Pcare Photoreceptor cilium actin regulator in Mus musculus [Q6PAC4]

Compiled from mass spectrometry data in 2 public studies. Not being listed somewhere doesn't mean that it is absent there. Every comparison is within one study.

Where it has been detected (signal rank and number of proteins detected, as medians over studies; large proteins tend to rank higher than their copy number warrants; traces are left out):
• cortical GFP-negative cells	rank 1900 of 4700 (1 study)

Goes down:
• Ddx41 KI/KI knock-in vs wild type — retina of mice — 1.7× (n=3)

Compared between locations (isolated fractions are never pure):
• GFP-positive interneurons vs GFP-negative cells, both sham — Mus musculus — 2.5× lower (n=6)